== Equus caballus INHCA Serotransferrin ==

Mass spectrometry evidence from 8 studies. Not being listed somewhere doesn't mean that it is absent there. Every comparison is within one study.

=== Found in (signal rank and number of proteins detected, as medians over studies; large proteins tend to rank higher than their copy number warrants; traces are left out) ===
common digital extensor tendon	rank 240 of 3800 (1 study)
superficial digital flexor tendon	rank 280 of 4600 (1 study)
deep digital flexor tendon	rank 260 of 3900 (1 study)
right atrium	rank 400 of 3000 (1 study)
left atrium	rank 440 of 2800 (2 studies, 410 to 470)
dental pulp	rank 340 of 880 (1 study)
left ventricle	rank 670 of 2700 (1 study)
myofibroblasts	rank 1200 of 3200 (1 study)
endometrium	rank 1300 of 2000 (1 study)
articular cartilage	rank 1600 of 3000 (1 study)

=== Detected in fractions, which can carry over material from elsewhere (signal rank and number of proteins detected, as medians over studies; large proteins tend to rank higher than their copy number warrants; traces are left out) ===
blood plasma, depleted of abundant proteins	rank 48 of 930 (1 study)
co-culture, culture medium	rank 110 of 600 (1 study)
myofibroblasts, culture medium	rank 180 of 610 (1 study)